**VIT_13s0064g01390 60S ribosomal protein L6 in Vitis vinifera**

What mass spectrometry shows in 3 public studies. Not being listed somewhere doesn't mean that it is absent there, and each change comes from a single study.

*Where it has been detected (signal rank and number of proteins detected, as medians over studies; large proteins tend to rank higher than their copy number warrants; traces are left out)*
leaf petiole (Vitis vinifera with Grapevine red blotch virus): no. 250 of 4000 (1 study)
leaf petiole: no. 320 of 3900 (1 study)
berry skin (Vitis vinifera with Vitis berlandieri with Vitis riparia): no. 270 of 1000 (1 study)
berry skin: no. 320 of 1000 (1 study)
leaf (Vitis vinifera with Grapevine red blotch virus): no. 850 of 3000 (1 study)
young leaf (Vitis vinifera with Grapevine red blotch virus): no. 800 of 2400 (1 study)
leaf: no. 990 of 2900 (1 study)
young leaf: no. 920 of 2400 (1 study)
berry mesocarp: no. 870 of 1400 (1 study)

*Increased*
veraison vs pre-veraison [berry mesocarp of Niagara Rosada grapevine]: 1.9x (n=3)

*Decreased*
post-veraison vs veraison [berry mesocarp of Niagara Rosada grapevine]: 1.7x (n=3)